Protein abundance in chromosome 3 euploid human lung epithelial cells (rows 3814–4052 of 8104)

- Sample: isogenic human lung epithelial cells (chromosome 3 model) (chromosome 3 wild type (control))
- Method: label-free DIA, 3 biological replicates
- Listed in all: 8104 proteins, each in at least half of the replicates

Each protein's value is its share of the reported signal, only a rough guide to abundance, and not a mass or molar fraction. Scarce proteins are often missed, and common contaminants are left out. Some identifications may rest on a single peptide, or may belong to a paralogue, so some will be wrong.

CROT (Peroxisomal carnitine O-octanoyltransferase) [Q9UKG9]: 34 ppm; MCCC1 (Methylcrotonoyl-CoA carboxylase subunit alpha, mitochondrial) [Q96RQ3]: 34 ppm; DNAJB4 (DnaJ homolog subfamily B member 4) [Q9UDY4]: 34 ppm; MORC3 (MORC family CW-type zinc finger protein 3) [Q14149]: 34 ppm; PUM2 (Pumilio homolog 2) [Q8TB72]: 34 ppm; MICOS10 (MICOS complex subunit MIC10) [Q5TGZ0]: 34 ppm; YTHDF1 (YTH domain-containing family protein 1) [Q9BYJ9]: 34 ppm; PNISR (Arginine/serine-rich protein PNISR) [Q8TF01]: 34 ppm; MLF2 (Myeloid leukemia factor 2) [Q15773]: 34 ppm.
FAM50A (Protein FAM50A) [Q14320]: 34 ppm; NCOR2 (Nuclear receptor corepressor 2) [Q9Y618]: 34 ppm; MRPL35 (Large ribosomal subunit protein bL35m) [Q9NZE8]: 34 ppm; LRRC8C (Volume-regulated anion channel subunit LRRC8C) [Q8TDW0]: 34 ppm; VPS26C (Vacuolar protein sorting-associated protein 26C) [O14972]: 34 ppm; LYRM4 (LYR motif-containing protein 4) [Q9HD34]: 33 ppm; RBM15B (Putative RNA-binding protein 15B) [Q8NDT2]: 33 ppm; DSN1 (Kinetochore-associated protein DSN1 homolog) [Q9H410]: 33 ppm; TMT1A (Thiol S-methyltransferase TMT1A) [Q9H8H3]: 33 ppm.
STX6 (Syntaxin-6) [O43752]: 33 ppm; GPNMB (Transmembrane glycoprotein NMB) [Q14956]: 33 ppm; TRIM26 (Tripartite motif-containing protein 26) [Q12899]: 33 ppm; ORC5 (Origin recognition complex subunit 5) [O43913]: 33 ppm; UACA (Uveal autoantigen with coiled-coil domains and ankyrin repeats) [Q9BZF9]: 33 ppm; RAB27A (Ras-related protein Rab-27A) [P51159]: 33 ppm; TCF20 (Transcription factor 20) [Q9UGU0]: 33 ppm; HIRIP3 (HIRA-interacting protein 3) [Q9BW71]: 33 ppm; NUF2 (Kinetochore protein Nuf2) [Q9BZD4]: 33 ppm.
HSPA12A (Heat shock 70 kDa protein 12A) [O43301]: 33 ppm; GPATCH4 (G patch domain-containing protein 4) [Q5T3I0]: 33 ppm; BCAR1 (Breast cancer anti-estrogen resistance protein 1) [P56945]: 33 ppm; VANGL1 (Vang-like protein 1) [Q8TAA9]: 33 ppm; ANKRD28 (Serine/threonine-protein phosphatase 6 regulatory ankyrin repeat subunit A) [O15084]: 33 ppm; BRD2 (Bromodomain-containing protein 2) [P25440]: 33 ppm; TBC1D5 (TBC1 domain family member 5) [Q92609]: 33 ppm; ACSF2 (Medium-chain acyl-CoA ligase ACSF2, mitochondrial) [Q96CM8]: 33 ppm; TACC1 (Transforming acidic coiled-coil-containing protein 1) [O75410]: 33 ppm.
HDHD3 (Haloacid dehalogenase-like hydrolase domain-containing protein 3) [Q9BSH5]: 33 ppm; NEK7 (Serine/threonine-protein kinase Nek7) [Q8TDX7]: 33 ppm; RXRA (Retinoic acid receptor RXR-alpha) [P19793]: 33 ppm; TRAM2 (Translocating chain-associated membrane protein 2) [Q15035]: 33 ppm; MRPS14 (Small ribosomal subunit protein uS14m) [O60783]: 33 ppm; SDCBP2 (Syntenin-2) [Q9H190]: 33 ppm; FDX1 (Adrenodoxin, mitochondrial) [P10109]: 33 ppm; NDUFS4 (NADH dehydrogenase [ubiquinone] iron-sulfur protein 4, mitochondrial) [O43181]: 33 ppm; C1orf52 (UPF0690 protein C1orf52) [Q8N6N3]: 33 ppm.
PARVA (Alpha-parvin) [Q9NVD7]: 33 ppm; PTMS (Parathymosin) [P20962]: 33 ppm; GTF3C3 (General transcription factor 3C polypeptide 3) [Q9Y5Q9]: 33 ppm; VIRMA (Protein virilizer homolog) [Q69YN4]: 33 ppm; OSTM1 (Osteopetrosis-associated transmembrane protein 1) [Q86WC4]: 33 ppm; ATXN3 (Ataxin-3) [P54252]: 33 ppm; PDXP (Chronophin) [Q96GD0]: 33 ppm; EMC9 (ER membrane protein complex subunit 9) [Q9Y3B6]: 33 ppm; IFRD2 (Interferon-related developmental regulator 2) [Q12894]: 33 ppm.
GTPBP10 (GTP-binding protein 10) [A4D1E9]: 33 ppm; CCNYL1 (Cyclin-Y-like protein 1) [Q8N7R7]: 33 ppm; SMARCA2 (SWI/SNF-related matrix-associated actin-dependent regulator of chromatin subfamily A member 2) [P51531]: 33 ppm; FBXO22 (F-box only protein 22) [Q8NEZ5]: 33 ppm; NOL3 (Nucleolar protein 3) [O60936]: 33 ppm; HSBP1 (Heat shock factor-binding protein 1) [O75506]: 33 ppm; VPS35L (VPS35 endosomal protein-sorting factor-like) [Q7Z3J2]: 33 ppm; ABHD15 (Protein ABHD15) [Q6UXT9]: 33 ppm; URB2 (Unhealthy ribosome biogenesis protein 2 homolog) [Q14146]: 33 ppm.
RAB27B (Ras-related protein Rab-27B) [O00194]: 33 ppm; SPART (Spartin) [Q8N0X7]: 33 ppm; UCK1 (Uridine-cytidine kinase 1) [Q9HA47]: 33 ppm; TMX4 (Thioredoxin-related transmembrane protein 4) [Q9H1E5]: 33 ppm; WBP4 (WW domain-binding protein 4) [O75554]: 33 ppm; HMMR (Hyaluronan mediated motility receptor) [O75330]: 33 ppm; FAM3C (Protein FAM3C) [Q92520]: 33 ppm; SDHD (Succinate dehydrogenase [ubiquinone] cytochrome b small subunit, mitochondrial) [O14521]: 33 ppm; NDUFA6 (NADH dehydrogenase [ubiquinone] 1 alpha subcomplex subunit 6) [P56556]: 33 ppm.
CDC42BPB (Serine/threonine-protein kinase MRCK beta) [Q9Y5S2]: 33 ppm; ADGRL2 (Adhesion G protein-coupled receptor L2) [O95490]: 33 ppm; ASCC1 (Activating signal cointegrator 1 complex subunit 1) [Q8N9N2]: 33 ppm; WASL (Actin nucleation-promoting factor WASL) [O00401]: 33 ppm; ARHGEF18 (Rho guanine nucleotide exchange factor 18) [Q6ZSZ5]: 33 ppm; PI4KA (Phosphatidylinositol 4-kinase alpha) [P42356]: 33 ppm; STK38 (Serine/threonine-protein kinase 38) [Q15208]: 33 ppm; KLF5 (Krueppel-like factor 5) [Q13887]: 33 ppm; STAT2 (Signal transducer and activator of transcription 2) [P52630]: 33 ppm.
SLC25A25 (Mitochondrial adenyl nucleotide antiporter SLC25A25) [Q6KCM7]: 33 ppm; GTF2E2 (Transcription initiation factor IIE subunit beta) [P29084]: 32 ppm; RAP1GDS1 (Rap1 GTPase-GDP dissociation stimulator 1) [P52306]: 32 ppm; TUFT1 (Tuftelin) [Q9NNX1]: 32 ppm; ATP8A2 (Phospholipid-transporting ATPase IB) [Q9NTI2]: 32 ppm; SCLY (Selenocysteine lyase) [Q96I15]: 32 ppm; DDB2 (DNA damage-binding protein 2) [Q92466]: 32 ppm; DLGAP4 (Disks large-associated protein 4) [Q9Y2H0]: 32 ppm; TUT1 (Speckle targeted PIP5K1A-regulated poly(A) polymerase) [Q9H6E5]: 32 ppm.
HAX1 (HCLS1-associated protein X-1) [O00165]: 32 ppm; MOB2 (MOB kinase activator 2) [Q70IA6]: 32 ppm; AAK1 (AP2-associated protein kinase 1) [Q2M2I8]: 32 ppm; CAV2 (Caveolin-2) [P51636]: 32 ppm; RAB31 (Ras-related protein Rab-31) [Q13636]: 32 ppm; TMBIM1 (Protein lifeguard 3) [Q969X1]: 32 ppm; ACYP1 (Acylphosphatase-1) [P07311]: 32 ppm; NSMCE4A (Non-structural maintenance of chromosomes element 4 homolog A) [Q9NXX6]: 32 ppm; MAPK13 (Mitogen-activated protein kinase 13) [O15264]: 32 ppm.
MPRIP (Myosin phosphatase Rho-interacting protein) [Q6WCQ1]: 32 ppm; RBM6 (RNA-binding protein 6) [P78332]: 32 ppm; YPEL5 (Protein yippee-like 5) [P62699]: 32 ppm; SERPINB9 (Serpin B9) [P50453]: 32 ppm; RIPK1 (Receptor-interacting serine/threonine-protein kinase 1) [Q13546]: 32 ppm; PTPRD (Receptor-type tyrosine-protein phosphatase delta) [P23468]: 32 ppm; ERCC2 (General transcription and DNA repair factor IIH helicase subunit XPD) [P18074]: 32 ppm; BRCC3 (Lys-63-specific deubiquitinase BRCC36) [P46736]: 32 ppm; KIF3A (Kinesin-like protein KIF3A) [Q9Y496]: 32 ppm.
DCK (Deoxycytidine kinase) [P27707]: 32 ppm; EXOC8 (Exocyst complex component 8) [Q8IYI6]: 32 ppm; FUCA1 (Tissue alpha-L-fucosidase) [P04066]: 32 ppm; NFIA (Nuclear factor 1 A-type) [Q12857]: 32 ppm; EEF1A2 (Elongation factor 1-alpha 2) [Q05639]: 32 ppm; FAR1 (Fatty acyl-CoA reductase 1) [Q8WVX9]: 32 ppm; DDX11L8 (Putative ATP-dependent DNA helicase DDX11-like protein 8) [A8MPP1]: 32 ppm; GINS3 (DNA replication complex GINS protein PSF3) [Q9BRX5]: 32 ppm; GINS2 (DNA replication complex GINS protein PSF2) [Q9Y248]: 32 ppm.
POM121C (Nuclear envelope pore membrane protein POM 121C) [A8CG34]: 32 ppm; SEC11C (Signal peptidase complex catalytic subunit SEC11C) [Q9BY50]: 32 ppm; TMEM165 (Putative divalent cation/proton antiporter TMEM165) [Q9HC07]: 32 ppm; LTN1 (E3 ubiquitin-protein ligase listerin) [O94822]: 32 ppm; UBE2S (Ubiquitin-conjugating enzyme E2 S) [Q16763]: 32 ppm; NIPSNAP3A (Protein NipSnap homolog 3A) [Q9UFN0]: 32 ppm; TIMM10B (Mitochondrial import inner membrane translocase subunit Tim10 B) [Q9Y5J6]: 32 ppm; SMC5 (Structural maintenance of chromosomes protein 5) [Q8IY18]: 32 ppm; TMEM192 (Transmembrane protein 192) [Q8IY95]: 32 ppm.
CHAF1B (Chromatin assembly factor 1 subunit B) [Q13112]: 32 ppm; NAGLU (Alpha-N-acetylglucosaminidase) [P54802]: 32 ppm; NDUFAF7 (Protein arginine methyltransferase NDUFAF7, mitochondrial) [Q7L592]: 32 ppm; HECTD3 (E3 ubiquitin-protein ligase HECTD3) [Q5T447]: 32 ppm; COG4 (Conserved oligomeric Golgi complex subunit 4) [Q9H9E3]: 32 ppm; ZNFX1 (NFX1-type zinc finger-containing protein 1) [Q9P2E3]: 32 ppm; ENOSF1 (Mitochondrial enolase superfamily member 1) [Q7L5Y1]: 32 ppm; SHPRH (E3 ubiquitin-protein ligase SHPRH) [Q149N8]: 32 ppm; DOCK7 (Dedicator of cytokinesis protein 7) [Q96N67]: 31 ppm.
KMT2C (Histone-lysine N-methyltransferase 2C) [Q8NEZ4]: 31 ppm; RNF14 (E3 ubiquitin-protein ligase RNF14) [Q9UBS8]: 31 ppm; ALAD (Delta-aminolevulinic acid dehydratase) [P13716]: 31 ppm; PSEN1 (Presenilin-1) [P49768]: 31 ppm; CLN5 (Bis(monoacylglycero)phosphate synthase CLN5) [O75503]: 31 ppm; GNPAT (Dihydroxyacetone phosphate acyltransferase) [O15228]: 31 ppm; RPS6KB1 (Ribosomal protein S6 kinase beta-1) [P23443]: 31 ppm; RAI14 (Ankycorbin) [Q9P0K7]: 31 ppm; UBAP1 (Ubiquitin-associated protein 1) [Q9NZ09]: 31 ppm.
UCK2 (Uridine-cytidine kinase 2) [Q9BZX2]: 31 ppm; GFOD2 (Glucose-fructose oxidoreductase domain-containing protein 2) [Q3B7J2]: 31 ppm; BCL7B (B-cell CLL/lymphoma 7 protein family member B) [Q9BQE9]: 31 ppm; RBMXL1 (RNA binding motif protein, X-linked-like-1) [Q96E39]: 31 ppm; PSME3IP1 (PSME3-interacting protein) [Q9GZU8]: 31 ppm; CETN2 (Centrin-2) [P41208]: 31 ppm; MOCOS (Molybdenum cofactor sulfurase) [Q96EN8]: 31 ppm; ORMDL2 (ORM1-like protein 2) [Q53FV1]: 31 ppm; KIF1C (Kinesin-like protein KIF1C) [O43896]: 31 ppm.
FXN (Frataxin, mitochondrial) [Q16595]: 31 ppm; PHIP (PH-interacting protein) [Q8WWQ0]: 31 ppm; BUD23 (18S rRNA (guanine-N(7))-methyltransferase) [O43709]: 31 ppm; TGM2 (Protein-glutamine gamma-glutamyltransferase 2) [P21980]: 31 ppm; TIMM23 (Mitochondrial import inner membrane translocase subunit Tim23) [O14925]: 31 ppm; ACTR10 (Actin-related protein 10) [Q9NZ32]: 31 ppm; C11orf54 (Ester hydrolase C11orf54) [Q9H0W9]: 31 ppm; ERGIC2 (Endoplasmic reticulum-Golgi intermediate compartment protein 2) [Q96RQ1]: 31 ppm; MFSD1 (Lysosomal dipeptide transporter MFSD1) [Q9H3U5]: 31 ppm.
PPP6R1 (Serine/threonine-protein phosphatase 6 regulatory subunit 1) [Q9UPN7]: 31 ppm; UTY (Histone demethylase UTY) [O14607]: 31 ppm; KIFC1 (Kinesin-like protein KIFC1) [Q9BW19]: 31 ppm; UBE2F (NEDD8-conjugating enzyme UBE2F) [Q969M7]: 31 ppm; SPAG1 (Sperm-associated antigen 1) [Q07617]: 31 ppm; CHMP2B (Charged multivesicular body protein 2b) [Q9UQN3]: 31 ppm; PSMB9 (Proteasome subunit beta type-9) [P28065]: 31 ppm; CASZ1 (Zinc finger protein castor homolog 1) [Q86V15]: 31 ppm; TOE1 (Target of EGR1 protein 1) [Q96GM8]: 31 ppm.
ANKRD11 (Ankyrin repeat domain-containing protein 11) [Q6UB99]: 31 ppm; SLC39A14 (Metal cation symporter ZIP14) [Q15043]: 31 ppm; CYSTM1 (Cysteine-rich and transmembrane domain-containing protein 1) [Q9H1C7]: 31 ppm; CHMP7 (Charged multivesicular body protein 7) [Q8WUX9]: 31 ppm; NEMF (Ribosome quality control complex subunit NEMF) [O60524]: 31 ppm; CIAO2A (Cytosolic iron-sulfur assembly component 2A) [Q9H5X1]: 31 ppm; JTB (Protein JTB) [O76095]: 31 ppm; POU2F1 (POU domain, class 2, transcription factor 1) [P14859]: 31 ppm; DNAJB6 (DnaJ homolog subfamily B member 6) [O75190]: 31 ppm.
OTUD6B (Deubiquitinase OTUD6B) [Q8N6M0]: 31 ppm; NEMP1 (Nuclear envelope integral membrane protein 1) [O14524]: 31 ppm; FAM169A (Soluble lamin-associated protein of 75 kDa) [Q9Y6X4]: 31 ppm; PEDS1 (Plasmanylethanolamine desaturase 1) [A5PLL7]: 31 ppm; AP1S2 (AP-1 complex subunit sigma-2) [P56377]: 31 ppm; RIMOC1 (RAB7A-interacting MON1-CCZ1 complex subunit 1) [A6NDU8]: 31 ppm; STXBP5 (Syntaxin-binding protein 5) [Q5T5C0]: 31 ppm; OXR1 (Oxidation resistance protein 1) [Q8N573]: 31 ppm; JADE2 (E3 ubiquitin-protein ligase Jade-2) [Q9NQC1]: 31 ppm.
KIF1B (Kinesin-like protein KIF1B) [O60333]: 31 ppm; MSI2 (RNA-binding protein Musashi homolog 2) [Q96DH6]: 31 ppm; SEC24B (Protein transport protein Sec24B) [O95487]: 31 ppm; MED24 (Mediator of RNA polymerase II transcription subunit 24) [O75448]: 31 ppm; DDX31 (ATP-dependent DNA helicase DDX31) [Q9H8H2]: 31 ppm; NDUFB7 (NADH dehydrogenase [ubiquinone] 1 beta subcomplex subunit 7) [P17568]: 31 ppm; MED23 (Mediator of RNA polymerase II transcription subunit 23) [Q9ULK4]: 31 ppm; PEX19 (Peroxisomal biogenesis factor 19) [P40855]: 30 ppm; FBXO7 (F-box only protein 7) [Q9Y3I1]: 30 ppm.
EIPR1 (EARP and GARP complex-interacting protein 1) [Q53HC9]: 30 ppm; UNG (Uracil-DNA glycosylase) [P13051]: 30 ppm; NUDT11 (Diphosphoinositol polyphosphate phosphohydrolase 3-beta) [Q96G61]: 30 ppm; ASAP2 (Arf-GAP with SH3 domain, ANK repeat and PH domain-containing protein 2) [O43150]: 30 ppm; ARHGAP29 (Rho GTPase-activating protein 29) [Q52LW3]: 30 ppm; CDH2 (Cadherin-2) [P19022]: 30 ppm; SGPP1 (Sphingosine-1-phosphate phosphatase 1) [Q9BX95]: 30 ppm; PHLDA2 (Pleckstrin homology-like domain family A member 2) [Q53GA4]: 30 ppm; VRK2 (Serine/threonine-protein kinase VRK2) [Q86Y07]: 30 ppm.
THOC7 (THO complex subunit 7) [Q6I9Y2]: 30 ppm; PLEKHA5 (Pleckstrin homology domain-containing family A member 5) [Q9HAU0]: 30 ppm; CDK2AP2 (Cyclin-dependent kinase 2-associated protein 2) [O75956]: 30 ppm; PELO (Protein pelota homolog) [Q9BRX2]: 30 ppm; WDR6 (tRNA (34-2'-O)-methyltransferase regulator WDR6) [Q9NNW5]: 30 ppm; NKAP (NF-kappa-B-activating protein) [Q8N5F7]: 30 ppm; INTS14 (Integrator complex subunit 14) [Q96SY0]: 30 ppm; UPF3B (Regulator of nonsense transcripts 3B) [Q9BZI7]: 30 ppm; HOOK2 (Protein Hook homolog 2) [Q96ED9]: 30 ppm.
EXOC5 (Exocyst complex component 5) [O00471]: 30 ppm; CDC20 (Cell division cycle protein 20 homolog) [Q12834]: 30 ppm; HECTD1 (E3 ubiquitin-protein ligase HECTD1) [Q9ULT8]: 30 ppm; RBSN (Rabenosyn-5) [Q9H1K0]: 30 ppm; UBE2Q1 (Ubiquitin-conjugating enzyme E2 Q1) [Q7Z7E8]: 30 ppm; CDKN2AIP (CDKN2A-interacting protein) [Q9NXV6]: 30 ppm; STX4 (Syntaxin-4) [Q12846]: 30 ppm; INCENP (Inner centromere protein) [Q9NQS7]: 30 ppm; GCFC2 (Intron Large complex component GCFC2) [P16383]: 30 ppm.
TARS2 (Threonine--tRNA ligase, mitochondrial) [Q9BW92]: 30 ppm; CLDN7 (Claudin-7) [O95471]: 30 ppm; SNIP1 (Smad nuclear-interacting protein 1) [Q8TAD8]: 30 ppm; CDKN2AIPNL (CDKN2AIP N-terminal-like protein) [Q96HQ2]: 30 ppm; MOCS2 (Molybdopterin synthase sulfur carrier subunit) [O96033]: 30 ppm; FNBP1L (Formin-binding protein 1-like) [Q5T0N5]: 30 ppm; SHANK3 (SH3 and multiple ankyrin repeat domains protein 3) [Q9BYB0]: 30 ppm; DVL1 (Segment polarity protein dishevelled homolog DVL-1) [O14640]: 30 ppm; MYD88 (Myeloid differentiation primary response protein MyD88) [Q99836]: 30 ppm.
SPPL2A (Signal peptide peptidase-like 2A) [Q8TCT8]: 30 ppm; RPL26L1 (Ribosomal protein uL24-like) [Q9UNX3]: 30 ppm; RIOK3 (Serine/threonine-protein kinase RIO3) [O14730]: 30 ppm; MRPL33 (Large ribosomal subunit protein bL33m) [O75394]: 30 ppm; CASP7 (Caspase-7) [P55210]: 30 ppm.